== CLSC5, Probable methyltransferase At1g29790, Arabidopsis thaliana ==

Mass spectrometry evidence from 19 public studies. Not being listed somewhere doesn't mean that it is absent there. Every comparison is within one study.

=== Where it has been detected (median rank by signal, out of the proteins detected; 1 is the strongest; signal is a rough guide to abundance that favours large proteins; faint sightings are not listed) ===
* seed — no. 2800 of 7800 (1 study)
* seedling — no. 2200 of 4400 (4 studies, 1500 to 2500)
* rosette — no. 2400 of 4600 (2 studies, 1900 to 2900)
* leaf epidermis (Arabidopsis thaliana with Fusarium graminearum) — no. 2300 of 3600 (1 study)
* cultured cells — no. 2800 of 5100 (2 studies, 2000 to 3600)
* leaf epidermis — no. 2400 of 3700 (1 study)
* shoot — no. 3300 of 6100 (2 studies, 2500 to 4100)
* whole plant — no. 3100 of 4600 (3 studies, 2700 to 3700)
* root — no. 4100 of 7600 (3 studies, 3400 to 4900)

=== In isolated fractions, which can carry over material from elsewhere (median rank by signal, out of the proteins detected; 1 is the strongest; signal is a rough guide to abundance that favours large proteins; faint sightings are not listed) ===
* chloroplasts — no. 860 of 3700 (1 study)
* seed, monosomes — no. 1400 of 6300 (1 study)

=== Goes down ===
* seeds of Arabidopsis thaliana accession Cvi-0; imbibed (48 h) vs after-ripened seeds, monosomal fraction: 7.7x (n=3)
* seeds of Arabidopsis thaliana accession Cvi-0 vs seeds of Arabidopsis thaliana accession Col-0; Cvi-0 vs Col-0, imbibed seeds, monosomal fraction: 2.1x (n=3)
* seeds of Arabidopsis thaliana accession Cvi-0 vs seeds of Arabidopsis thaliana accession Col-0; Cvi-0 vs Col-0, imbibed seeds, polysomal fraction: 2.8x (n=3)
* Arabidopsis thaliana plants; carbon starvation vs control with carbon, in atg5 knockout: quantified only in atg5 control (n=4)
* Arabidopsis thaliana plants; nitrogen starvation vs control with nitrogen, in atg5 knockout: 1.8x (n=4)
* Arabidopsis thaliana plants; nitrogen starvation vs control with nitrogen, in atg7 knockout: 1.8x (n=4)